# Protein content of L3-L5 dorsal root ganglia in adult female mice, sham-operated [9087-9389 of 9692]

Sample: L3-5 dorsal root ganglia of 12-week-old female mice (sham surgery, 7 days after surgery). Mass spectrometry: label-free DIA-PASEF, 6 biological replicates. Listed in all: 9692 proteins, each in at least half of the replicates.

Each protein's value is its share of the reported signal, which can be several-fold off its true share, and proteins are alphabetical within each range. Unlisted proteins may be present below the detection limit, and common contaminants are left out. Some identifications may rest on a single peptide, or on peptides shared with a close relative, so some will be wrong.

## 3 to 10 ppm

Acot5
Adrbk2
Aifm3
Amer1
Amotl2
Ankrd11
Aplf
Armc5
Atf2
Atrip
Bcor
Bmt2
Bves
C1qtnf12
Card10
Ccdc85c
Ccnc
Cdk2
Cdk5r2
Cep78
Chrac1
Cldn22
Cntnap4
Crebrf
Creg2
Cryba2
Cyp4f3
Dalrd3
Dgkb
Eaf1
Enpp6
Epc2
Esr1
F5
Fam131a
Fam13b
Fbxo33
Fmo4
Frmd5
Frmpd1
Fstl5
Gabrg2
Grik4
Grin3b
Gtpbp10
Heph
Herpud2
Homez
Igf2bp3
Igkv9-120
Igsf10
Il33
Ints15
Jade2
Jmjd1c
Kcnj11
Kdm2b
Klhdc3
Klhdc8b
Ldlrad3
Lmod3
Lmtk2
Lpl
Lrrc75b
Ly75
Lzts3
Mageh1
Map3k10
Med31
Meioc
Mfsd14a
Mindy4
Msl3
Mt3
Nalcn
Nek8
Neu3
Nme4
Nphp1
Nr4a1
Nthl1
Ntn4
Omg
Oprm1
Otud5
Patz1
Pcgf2
Phf21a
Pinx1
Pola2
Pphln1
Ppp1r14a
Rarg
Rasgrp2
Rflnb
Rfx5
Rfxap
Rhbdd3
Rtn4rl1
Rtp4
Scmh1
Scn4a
Serinc2
Serpina3f
Sez6
Sgsm2
Sigirr
Slc14a1
Slc15a2
Slc17a7
Slc22a15
Slitrk3
Smox
Socs2
Spata5l1
Spp2
Ss18
Svop
Taf8
Tfdp1
Tmco6
Tmem132a
Tmem254
Tnfaip3
Trim12a
Trim34a
Trpm2
Tsen2
Txnl4b
Tyro3
Unkl
Uvssa
Ydjc
Yjefn3
Zdhhc24
Zfand3
Zfhx2
Zfp28/Zfp30/Zfp82/…
Zmiz2
Znf32
Znf865
Znhit2

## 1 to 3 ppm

Adck2
Adnp2
Adrb2
Afap1l1
Agtr1a
Alyref2
Anks3
Apbb3
Arl4a
Arv1
Ash1l
Asxl2
Atg4d
B3galnt2
Bicdl1
C1ql4
Cables2
Cartpt
Cavin4
Ccnd3
Ccr1
Ccsap
Cd300ld3
Cd300lg
Cdc42ep5
Celsr1
Cep63
Chst8
Cir1
Cox11
Dbndd1
Dlgap3
Ecscr
Eef2kmt
Efcab7
Ext1
Fam13a
Fam53c
Fastkd1
Fat4
Fblim1
Fbxl19
Foxd3
Foxj2
Foxred2
Gabra3
Gabrg1/Gabrg2
Glyat
Gmeb1
Gp5
Gstm6
Hemk1
Hic1
Hpdl
Hsd17b13
Hyal1
Ifnar1
Il34
Iqca1
Isoc2b
Itga8
Iyd
Jsrp1
Kat6a
Kcnh1/Kcnh5
Kcnip4
Knop1
L3mbtl2
Large2
Lig4
Lrfn4
Lrp5
Lsm11
Mdga1
Med13l
Mettl22
Mfsd14b
Mllt3
Mlxip
Mmp17
Mterf3
Myo15a
Myoz3
Myzap
Nat1/Nat2/Nat3
Natd1
Ncoa6
Nectin3
Nepro
Nhlrc1
Nlrp9b
Nts
Nup42
Ofd1
Ogg1
Orai3
Pamr1
Paqr3
Pard6b
Pard6g
Pcolce2
Pde8b
Pgap3
Pik3r3
Pitpnm3
Pkib
Pla2g3
Plac9
Ppm1d
Ppp1r16a
Ppp1r16b
Prag1
Prkn
Prr3
Prss23
Rest
Rfng
Rgmb
Rgs17
Rsrp1
Rxylt1
Sbk1
Sema3g
Sema6a
She
Slc10a7
Slc31a2
Slc45a4
Slc52a3
Snrpn
Spn
Spred2
Srfbp1
Srpx2
Ssh1
Sugct
Susd4
Susd6
Tcea2
Tek
Tesk1
Tmco4
Tmem131l
Tmprss15
Tnfaip1
Trim27
Trim37
Tstd2
Unc13b
Ush1g
Vwa5b2
Wdhd1
Wnk4
Xk
Xkr7
Zdhhc18
Zfat
Znf609
Znf654
Znf668
Zzz3